== Sus scrofa RNASE4 – Ribonuclease 4 ==

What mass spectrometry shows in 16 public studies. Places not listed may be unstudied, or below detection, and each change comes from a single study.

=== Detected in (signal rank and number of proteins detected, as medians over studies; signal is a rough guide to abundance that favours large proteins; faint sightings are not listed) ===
- articular cartilage; no. 52 of 520 (1 study)
- blood plasma; no. 210 of 1000 (1 study)
- cerebrospinal fluid; no. 190 of 740 (1 study)
- lung; no. 1800 of 6100 (1 study)
- artery; no. 1000 of 2100 (1 study)
- fermented sausage (Sus scrofa with Lactococcus lactis); no. 1100 of 1900 (1 study)
- breast; no. 1400 of 2200 (1 study)
- longissimus dorsi muscle; no. 2300 of 5100 (1 study)
- pancreas; no. 2900 of 6500 (2 studies, 1900 to 3800)
- lung; no. 1900 of 2800 (2 studies, 560 to 3200)
- right atrium; no. 3100 of 5200 (1 study)
- left atrium; no. 3200 of 5200 (1 study)
- granulosa cells; no. 2900 of 4300 (1 study)
- left ventricle; no. 3400 of 5000 (1 study)

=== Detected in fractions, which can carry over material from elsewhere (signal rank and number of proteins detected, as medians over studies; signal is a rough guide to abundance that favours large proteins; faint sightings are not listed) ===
- seminal plasma, extracellular vesicles; no. 200 of 1400 (2 studies, 190 to 210)
- blood plasma, depleted of abundant proteins; no. 290 of 1100 (1 study)

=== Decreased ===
- 6 months vs 0 months old, large-body Lijiang pigs — longissimus dorsi muscle of large-body Lijiang pigs — 1.8x (n=3)